## Proteins in the high-molecular-weight size-exclusion fraction of human liver mitochondrial soluble lysate (rows 1–242 of 485)

Commercially prepared human liver mitochondria were lysed in a mild detergent buffer, and the membranes were removed by centrifugation. The soluble proteins were then separated by size-exclusion chromatography. This page covers the first peak, which holds native proteins and complexes of roughly 200 to 450 kDa. The fraction was collected so that the proteins in it could be identified and their structures solved by single-particle cryo-EM.

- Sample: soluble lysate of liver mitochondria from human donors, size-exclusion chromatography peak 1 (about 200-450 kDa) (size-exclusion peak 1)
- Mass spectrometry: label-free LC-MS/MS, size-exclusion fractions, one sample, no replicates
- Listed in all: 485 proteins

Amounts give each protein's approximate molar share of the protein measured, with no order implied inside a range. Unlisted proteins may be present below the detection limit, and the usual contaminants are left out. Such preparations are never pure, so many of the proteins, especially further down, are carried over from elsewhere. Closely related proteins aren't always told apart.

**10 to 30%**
gene	accession	description	usual location
GLUD1	P00367	Glutamate dehydrogenase 1, mitochondrial	mitochondrion and endoplasmic reticulum
HSPD1	P10809	60 kDa heat shock protein, mitochondrial	mitochondrion

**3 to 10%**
gene	accession	protein	usual location
ECH1	Q13011	Delta(3,5)-Delta(2,4)-dienoyl-CoA isomerase, mitochondrial	mitochondrion and peroxisome
RPLP1	P05386	Large ribosomal subunit protein P1	
VIM	P08670	Vimentin	cytoplasm and cytoskeleton

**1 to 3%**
gene name	protein id	description	usual location
AASS	Q9UDR5	Alpha-aminoadipic semialdehyde synthase, mitochondrial	mitochondrion
ALDH2	P05091	Aldehyde dehydrogenase, mitochondrial	mitochondrion
CPS1	P31327	Carbamoyl-phosphate synthase [ammonia], mitochondrial	mitochondrion and nucleus
GAPDH	P04406	Glyceraldehyde-3-phosphate dehydrogenase	cytoplasm and cytosol
HSPA9	P38646	Stress-70 protein, mitochondrial	mitochondrion and nucleus
KRT18	P05783	Keratin, type I cytoskeletal 18	nucleus and cytoplasm
LMNA	P02545	Prelamin-A/C	nucleus and nucleoplasm
PRDX3	P30048	Thioredoxin-dependent peroxide reductase, mitochondrial	mitochondrion and cytoplasm
RPLP2	P05387	Large ribosomal subunit protein P2	
SHMT2	P34897	Serine hydroxymethyltransferase, mitochondrial	mitochondrion and cytoplasm
TPM3	A0A087WWU8	Tropomyosin 3	

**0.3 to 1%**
gene	accession	protein	usual location
ACAA2	P42765	3-ketoacyl-CoA thiolase, mitochondrial	mitochondrion
ACTN4	O43707	Alpha-actinin-4	nucleus and cytoplasm
ALDH1B1	P30837	Aldehyde dehydrogenase X, mitochondrial	mitochondrion
CAT	P04040	Catalase	peroxisome
CLPP	Q16740	ATP-dependent Clp protease proteolytic subunit, mitochondrial	mitochondrion
ECHS1	P30084	Enoyl-CoA hydratase, mitochondrial	mitochondrion
ECI2	O75521	Enoyl-CoA delta isomerase 2	mitochondrion and peroxisome
ENO1	P06733	Alpha-enolase	cytoplasm and cell membrane
FGB	P02675	Fibrinogen beta chain	secreted
FGG	P02679	Fibrinogen gamma chain	secreted
HADHA	P40939	Trifunctional enzyme subunit alpha, mitochondrial	mitochondrion
HADHB	P55084	Trifunctional enzyme subunit beta, mitochondrial	mitochondrion and endoplasmic reticulum
HSP90B1	P14625	Endoplasmin	endoplasmic reticulum and sarcoplasmic reticulum lumen
HSPA5	P11021	Endoplasmic reticulum chaperone BiP	endoplasmic reticulum and melanosome
MCCC2	Q9HCC0	Methylcrotonoyl-CoA carboxylase beta chain, mitochondrial	mitochondrion
PC	P11498	Pyruvate carboxylase, mitochondrial	mitochondrion
PCCB	P05166	Propionyl-CoA carboxylase beta chain, mitochondrial	mitochondrion
PRKCSH	P14314	Glucosidase 2 subunit beta	endoplasmic reticulum

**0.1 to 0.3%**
symbol	protein id	protein	usual location
ACADM	P11310	Medium-chain specific acyl-CoA dehydrogenase, mitochondrial	mitochondrion
ACADS	P16219	Short-chain specific acyl-CoA dehydrogenase, mitochondrial	mitochondrion
ACADSB	P45954	Short/branched chain specific acyl-CoA dehydrogenase, mitochondrial	mitochondrion
ACAT1	P24752	Acetyl-CoA acetyltransferase, mitochondrial	mitochondrion
AIFM1	O95831	Apoptosis-inducing factor 1, mitochondrial	mitochondrion and cytoplasm
ALDH1L1	O75891	Cytosolic 10-formyltetrahydrofolate dehydrogenase	cytoplasm and cytosol
ALDH4A1	P30038	Delta-1-pyrroline-5-carboxylate dehydrogenase, mitochondrial	mitochondrion
ALDH5A1	P51649	Succinate-semialdehyde dehydrogenase, mitochondrial	mitochondrion
ALDOA	P04075	Fructose-bisphosphate aldolase A	cytoplasm and myofibril
ALDOB	P05062	Fructose-bisphosphate aldolase B	cytoplasm and cytosol
CES1	P23141	Liver carboxylesterase 1	endoplasmic reticulum and cytoplasm
CKB	P12277	Creatine kinase B-type	cytoplasm and cytosol
CTNNA1	P35221	Catenin alpha-1	cytoplasm and cytoskeleton
DCXR	Q7Z4W1	L-xylulose reductase	membrane
DECR1	Q16698	2,4-dienoyl-CoA reductase [(3E)-enoyl-CoA-producing], mitochondrial	mitochondrion
ECHDC2	Q86YB7	Enoyl-CoA hydratase domain-containing protein 2, mitochondrial	mitochondrion
ENO2	P09104	Gamma-enolase	cytoplasm and cell membrane
FH	P07954	Fumarate hydratase, mitochondrial	mitochondrion and cytoplasm
FTCD	O95954	Formimidoyltransferase-cyclodeaminase	cytoplasm and cytosol
GATM	P50440	Glycine amidinotransferase, mitochondrial	mitochondrion and cytoplasm
GLDC	P23378	Glycine dehydrogenase (decarboxylating), mitochondrial	mitochondrion
GPX1	P07203	Glutathione peroxidase 1	cytoplasm and mitochondrion
GRPEL1	Q9HAV7	GrpE protein homolog 1, mitochondrial	mitochondrion
HSD17B10	Q99714	3-hydroxyacyl-CoA dehydrogenase type-2	mitochondrion
HSP90AA1	P07900	Heat shock protein HSP 90-alpha	nucleus and cytoplasm
HSPA8	P11142	Heat shock cognate 71 kDa protein	cytoplasm and melanosome
HSPE1	P61604	10 kDa heat shock protein, mitochondrial	mitochondrion
IGKC	P01834	Immunoglobulin kappa constant	secreted and cell membrane
IVD	P26440	Isovaleryl-CoA dehydrogenase, mitochondrial	mitochondrion
LDHB	P07195	L-lactate dehydrogenase B chain	cytoplasm and mitochondrion
LRPPRC	P42704	Leucine-rich PPR motif-containing protein, mitochondrial	mitochondrion and nucleus
PCCA	P05165	Propionyl-CoA carboxylase alpha chain, mitochondrial	mitochondrion
PCK2	Q16822	Phosphoenolpyruvate carboxykinase [GTP], mitochondrial	mitochondrion
PRDX1	Q06830	Peroxiredoxin-1	cytoplasm and melanosome
PRDX4	Q13162	Peroxiredoxin-4	cytoplasm and endoplasmic reticulum
RPL12	P30050	Large ribosomal subunit protein uL11	cytoplasm
RPL30	P62888	Large ribosomal subunit protein eL30	cytoplasm
RPLP0/RPLP0P6	P05388	Large ribosomal subunit protein uL10	nucleus and cytoplasm
SLIRP	Q9GZT3	SRA stem-loop-interacting RNA-binding protein, mitochondrial	mitochondrion and nucleus
SNU13	P55769	NHP2-like protein 1	nucleus and nucleolus
TPM4	P67936	Tropomyosin alpha-4 chain	cytoplasm and cytoskeleton
UGP2	Q16851	UTP--glucose-1-phosphate uridylyltransferase	cytoplasm

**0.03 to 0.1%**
gene	accession	name	usual location
ACOT9	Q9Y305	Acyl-coenzyme A thioesterase 9, mitochondrial	mitochondrion
ACTN1	P12814	Alpha-actinin-1	cytoplasm and cytoskeleton
ADH4	P08319	All-trans-retinol dehydrogenase [NAD(+)] ADH4	cytoplasm
ALDH1A1	P00352	Aldehyde dehydrogenase 1A1	cytoplasm and cytosol
ALDH6A1	Q02252	Methylmalonate-semialdehyde/malonate-semialdehyde dehydrogenase [acylating], mitochondrial	mitochondrion
ALDH7A1	P49419	Alpha-aminoadipic semialdehyde dehydrogenase	cytoplasm and cytosol
AOX1	Q06278	Aldehyde oxidase	cytoplasm
ATP5F1A	P25705	ATP synthase F(1) complex subunit alpha, mitochondrial	mitochondrion and cell membrane
ATP5F1B	P06576	ATP synthase F(1) complex subunit beta, mitochondrial	mitochondrion
BAAT	Q14032	Bile acid-CoA:amino acid N-acyltransferase	cytoplasm and cytosol
BCKDHA	P12694	2-oxoisovalerate dehydrogenase subunit alpha, mitochondrial	mitochondrion
BCKDHB	P21953	2-oxoisovalerate dehydrogenase subunit beta, mitochondrial	mitochondrion
BHMT	Q93088	Betaine--homocysteine S-methyltransferase 1	cytoplasm and cytosol
C1QBP	Q07021	Complement component 1 Q subcomponent-binding protein, mitochondrial	mitochondrion and nucleus
CALM3/CALM2/CALM1	P0DP25	Calmodulin-3	cytoplasm and cytoskeleton
CTNNB1	P35222	Catenin beta-1	cytoplasm and nucleus
CTSD	P07339	Cathepsin D	lysosome and melanosome
DPYSL2	Q16555	Dihydropyrimidinase-related protein 2	cytoplasm and cytosol
ECHDC3	Q96DC8	Enoyl-CoA hydratase domain-containing protein 3, mitochondrial	mitochondrion
EHHADH	Q08426	Peroxisomal bifunctional enzyme	peroxisome
FASN	P49327	Fatty acid synthase	cytoplasm and melanosome
FGA	P02671	Fibrinogen alpha chain	secreted
FTL	P02792	Ferritin light chain	cytoplasmic vesicle and autophagosome
GANAB	Q14697	Neutral alpha-glucosidase AB	endoplasmic reticulum and Golgi
GLB1	P16278	Beta-galactosidase	lysosome and cytoplasm
GLUL	P15104	Glutamine synthetase	cytoplasm and cytosol
GLYAT	Q6IB77	Glycine N-acyltransferase	mitochondrion
GPD1	P21695	Glycerol-3-phosphate dehydrogenase [NAD(+)], cytoplasmic	cytoplasm
HADH	Q16836	Hydroxyacyl-coenzyme A dehydrogenase, mitochondrial	mitochondrion
HBD	P02042	Hemoglobin subunit delta	
HIBADH	P31937	3-hydroxyisobutyrate dehydrogenase, mitochondrial	mitochondrion
HMGCS2	P54868	Hydroxymethylglutaryl-CoA synthase, mitochondrial	mitochondrion
HSP90AB1	P08238	Heat shock protein HSP 90-beta	cytoplasm and melanosome
HSPA1B/HSPA1A	P0DMV9	Heat shock 70 kDa protein 1B	cytoplasm and cytoskeleton
HSPB1	P04792	Heat shock protein beta-1	cytoplasm and nucleus
IDH3A	P50213	Isocitrate dehydrogenase [NAD] subunit alpha, mitochondrial	mitochondrion
IGHA1	P01876	Immunoglobulin heavy constant alpha 1	secreted and cell membrane
IGHG1	P01857	Immunoglobulin heavy constant gamma 1	secreted and cell membrane
IGLC3/IGLC2	P0DOY3	Immunoglobulin lambda constant 3	secreted and cell membrane
ISOC2	Q96AB3	Isochorismatase domain-containing protein 2	cytoplasm and nucleus
LAP3	P28838	Cytosol aminopeptidase	cytoplasm
LMNB1	P20700	Lamin-B1	nucleus
LMNB2	Q03252	Lamin-B2	nucleus
MCCC1	Q96RQ3	Methylcrotonoyl-CoA carboxylase subunit alpha, mitochondrial	mitochondrion
MYL6	P60660	Myosin light polypeptide 6	
NADK2	Q4G0N4	NAD kinase 2, mitochondrial	mitochondrion
NIPSNAP1	Q9BPW8	Protein NipSnap homolog 1	mitochondrion
NPM1	P06748	Nucleophosmin	nucleus and nucleolus
P4HB	P07237	Protein disulfide-isomerase	endoplasmic reticulum and melanosome
PABPC4	Q13310	Polyadenylate-binding protein 4	cytoplasm
PECR	Q9BY49	Peroxisomal trans-2-enoyl-CoA reductase	peroxisome
PKM	A0A804F6T5	Pyruvate kinase	
PLEC	Q15149	Plectin	cytoplasm and cytoskeleton
PPL	O60437	Periplakin	cell junction and desmosome
PSMA2	P25787	Proteasome subunit alpha type-2	cytoplasm and nucleus
PTEN	P60484	Phosphatidylinositol 3,4,5-trisphosphate 3-phosphatase and dual-specificity protein phosphatase PTEN	cytoplasm and nucleus
RPL15	P61313	Large ribosomal subunit protein eL15	cytoplasm
RPL22	P35268	Large ribosomal subunit protein eL22	cytoplasm
RPL27	P61353	Large ribosomal subunit protein eL27	cytoplasm and cytosol
RPL5	P46777	Large ribosomal subunit protein uL18	cytoplasm and nucleus
SAA1	P0DJI8	Serum amyloid A-1 protein	secreted
SCP2	P22307	Sterol carrier protein 2	peroxisome and cytoplasm
SEC13	P55735	Protein SEC13 homolog	cytoplasmic vesicle and copii-coated vesicle membrane
SNRPD1	P62314	Small nuclear ribonucleoprotein Sm D1	cytoplasm and cytosol
SNRPD2	P62316	Small nuclear ribonucleoprotein Sm D2	cytoplasm and cytosol
SNRPD3	P62318	Small nuclear ribonucleoprotein Sm D3	cytoplasm and cytosol
SNRPE	P62304	Small nuclear ribonucleoprotein E	cytoplasm and cytosol
SNRPF	P62306	Small nuclear ribonucleoprotein F	cytoplasm and cytosol
SSBP1	Q04837	Single-stranded DNA-binding protein, mitochondrial	mitochondrion
TLN1	Q9Y490	Talin-1	cell projection and ruffle membrane
TPM2	Q5TCU3	Tropomyosin 2	
TXNDC5	Q8NBS9	Thioredoxin domain-containing protein 5	endoplasmic reticulum
VCL	P18206	Vinculin	cell membrane and cell junction
VCP	P55072	Transitional endoplasmic reticulum ATPase	cytoplasm and cytosol
YWHAZ	P63104	14-3-3 protein zeta/delta	cytoplasm and melanosome

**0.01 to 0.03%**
symbol	accession	name	usual location
ABAT	P80404	4-aminobutyrate aminotransferase, mitochondrial	mitochondrion
ACAD11	Q709F0	Acyl-CoA dehydrogenase family member 11	peroxisome and mitochondrion
ACADVL	P49748	Very long-chain specific acyl-CoA dehydrogenase, mitochondrial	mitochondrion
ACOX1	Q15067	Peroxisomal acyl-coenzyme A oxidase 1	peroxisome
ACSL1	P33121	Long-chain-fatty-acid--CoA ligase 1	mitochondrion and peroxisome
ACTR3	P61158	Actin-related protein 3	cytoplasm and cytoskeleton
ADH1B	P00325	All-trans-retinol dehydrogenase [NAD(+)] ADH1B	cytoplasm
AKR1A1	P14550	Aldo-keto reductase family 1 member A1	cytoplasm and cytosol
ALAD	P13716	Delta-aminolevulinic acid dehydratase	cytoplasm and cytosol
ALCAM	Q13740	CD166 antigen	cell membrane and cell projection
ALDH18A1	P54886	Delta-1-pyrroline-5-carboxylate synthase	mitochondrion
ALDH9A1	P49189	4-trimethylaminobutyraldehyde dehydrogenase	cytoplasm and cytosol
ALDOC	P09972	Fructose-bisphosphate aldolase C	
APEH	P13798	Acylamino-acid-releasing enzyme	cytoplasm
APOA1	P02647	Apolipoprotein A-I	secreted
APOD	P05090	Apolipoprotein D	secreted
ASAH1	A0A1B0GTP7	Acid ceramidase	
CALR	P27797	Calreticulin	endoplasmic reticulum and cytoplasm
CAP1	Q01518	Adenylyl cyclase-associated protein 1	cell membrane
CD163	Q86VB7	Scavenger receptor cysteine-rich type 1 protein M130	secreted and cell membrane
CD44	P16070	CD44 antigen	cell membrane and cell projection
CLEC4M/CD209	Q9H2X3	C-type lectin domain family 4 member M	cell membrane and secreted
CLTC	Q00610	Clathrin heavy chain 1	cytoplasmic vesicle membrane and membrane
CNDP2	Q96KP4	Cytosolic non-specific dipeptidase	cytoplasm
COL14A1	Q05707	Collagen alpha-1(XIV) chain	secreted and extracellular space
CSNK2B	P67870	Casein kinase II subunit beta	nucleus
CYP27A1	Q02318	Sterol 26-hydroxylase, mitochondrial	mitochondrion
DDRGK1	Q96HY6	DDRGK domain-containing protein 1	endoplasmic reticulum
DES	P17661	Desmin	cytoplasm and myofibril
DHRS2	Q13268	Dehydrogenase/reductase SDR family member 2, mitochondrial	mitochondrion and nucleus
DHRS4	Q9BTZ2	Dehydrogenase/reductase SDR family member 4	peroxisome and nucleus
DLD	P09622	Dihydrolipoyl dehydrogenase, mitochondrial	mitochondrion and nucleus
DMGDH	Q9UI17	Dimethylglycine dehydrogenase, mitochondrial	mitochondrion
EEF1A1P5/EEF1A1	Q5VTE0	Putative elongation factor 1-alpha-like 3	cytoplasm
EEF1B2	P24534	Elongation factor 1-beta	
EIF3I	Q13347	Eukaryotic translation initiation factor 3 subunit I	cytoplasm
EIF6	P56537	Eukaryotic translation initiation factor 6	cytoplasm and nucleus
ETFB	P38117	Electron transfer flavoprotein subunit beta	mitochondrion
EXOSC1	Q9Y3B2	Exosome complex component CSL4	nucleus and nucleolus
EXOSC3	Q9NQT5	Exosome complex component RRP40	cytoplasm and nucleus
FBN1	P35555	Fibrillin-1	secreted and extracellular space
FLNB	O75369	Filamin-B	cytoplasm and cell cortex
GCDH	Q92947	Glutaryl-CoA dehydrogenase, mitochondrial	mitochondrion
GDA	Q9Y2T3	Guanine deaminase	
GOT2	P00505	Aspartate aminotransferase, mitochondrial	mitochondrion and cell membrane
GRHPR	Q9UBQ7	Glyoxylate reductase/hydroxypyruvate reductase	
GSTK1	Q9Y2Q3	Glutathione S-transferase kappa 1	peroxisome
HAO1	Q9UJM8	2-Hydroxyacid oxidase 1	peroxisome
HAO2	Q9NYQ3	2-Hydroxyacid oxidase 2	peroxisome
HSD17B4	P51659	Peroxisomal multifunctional enzyme type 2	peroxisome
HSD17B8	Q92506	(3R)-3-hydroxyacyl-CoA dehydrogenase	mitochondrion
HSPA4	P34932	Heat shock 70 kDa protein 4	cytoplasm
HSPA6/HSPA7	P17066	Heat shock 70 kDa protein 6	
HSPG2	P98160	Basement membrane-specific heparan sulfate proteoglycan core protein	secreted and extracellular space
IDH2	P48735	Isocitrate dehydrogenase [NADP], mitochondrial	mitochondrion
IDH3B	O43837	Isocitrate dehydrogenase [NAD] subunit beta, mitochondrial	mitochondrion
IDH3G	P51553	Isocitrate dehydrogenase [NAD] subunit gamma, mitochondrial	mitochondrion
LDHD	Q86WU2	Probable D-lactate dehydrogenase, mitochondrial	mitochondrion
LTF	P02788	Lactotransferrin	secreted and cytoplasmic granule
MAN2B1	O00754	Lysosomal alpha-mannosidase	lysosome
MDH2	P40926	Malate dehydrogenase, mitochondrial	mitochondrion
MFAP4	P55083	Microfibril-associated glycoprotein 4	secreted and extracellular space
MLYCD	O95822	Malonyl-CoA decarboxylase, mitochondrial	cytoplasm and mitochondrion
MMUT	P22033	Methylmalonyl-CoA mutase, mitochondrial	mitochondrion and cytoplasm
MRPS26	Q9BYN8	Small ribosomal subunit protein mS26	mitochondrion
NIPSNAP3A	Q9UFN0	Protein NipSnap homolog 3A	cytoplasm and cytosol
OTC	P00480	Ornithine transcarbamylase, mitochondrial	mitochondrion
PDHB	P11177	Pyruvate dehydrogenase E1 component subunit beta, mitochondrial	mitochondrion
PPA2	Q9H2U2	Inorganic pyrophosphatase 2, mitochondrial	mitochondrion
PPP3R1	P63098	Calcineurin subunit B type 1	cytoplasm and cytosol
PRDX2	P32119	Peroxiredoxin-2	cytoplasm
PSAP	P07602	Prosaposin	lysosome and secreted
PSMA3	P25788	Proteasome subunit alpha type-3	cytoplasm and nucleus
PSMA5	P28066	Proteasome subunit alpha type-5	cytoplasm and nucleus
PSMA6	P60900	Proteasome subunit alpha type-6	cytoplasm and nucleus
PSMA7/PSMA8	O14818	Proteasome subunit alpha type-7	cytoplasm and nucleus
PTMA	P06454	Prothymosin alpha	nucleus
PURA	Q00577	Transcriptional activator protein Pur-alpha	nucleus
RPL11	P62913	Large ribosomal subunit protein uL5	nucleus and nucleolus
RRBP1	Q9P2E9	Ribosome-binding protein 1	endoplasmic reticulum
SDHA	P31040	Succinate dehydrogenase [ubiquinone] flavoprotein subunit, mitochondrial	mitochondrion
SHMT1	P34896	Serine hydroxymethyltransferase, cytosolic	cytoplasm
SLC35A4	L0R6Q1	SLC35A4 upstream open reading frame protein	mitochondrion
SOD2	P04179	Superoxide dismutase [Mn], mitochondrial	mitochondrion
TIMM13	Q9Y5L4	Mitochondrial import inner membrane translocase subunit Tim13	mitochondrion
TPM1	P09493	Tropomyosin alpha-1 chain	cytoplasm and cytoskeleton
TST	Q16762	Thiosulfate sulfurtransferase	mitochondrion
UGDH	O60701	UDP-glucose 6-dehydrogenase	
UPB1	Q9UBR1	Beta-ureidopropionase	cytoplasm
VTN	P04004	Vitronectin	secreted and extracellular space
YWHAE	P62258	14-3-3 protein epsilon	nucleus and cytoplasm

Glutamate dehydrogenase, a hexamer, and the mitochondrial chaperonin HSP60, a large ring assembly, lead the list, as expected for a fraction that collects large complexes. Mitochondrial fatty acid and amino acid enzymes such as ECH1, ALDH2, CPS1 and the propionyl-CoA and methylcrotonoyl-CoA carboxylases follow them. Vimentin, keratin 18, lamin, ribosomal stalk proteins and ER chaperones also appear, so the starting organelle preparation was not pure mitochondria.